## ATP synthase subunit d, mitochondrial (ROHU_020031), Labeo rohita

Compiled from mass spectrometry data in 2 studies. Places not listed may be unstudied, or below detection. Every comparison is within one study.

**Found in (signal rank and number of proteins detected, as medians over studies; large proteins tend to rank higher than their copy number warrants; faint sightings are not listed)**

kidney  #140 of 820 (1 study)
kidney (Labeo rohita with Edwardsiella tarda)  #160 of 660 (1 study)
intestine  #340 of 2000 (1 study)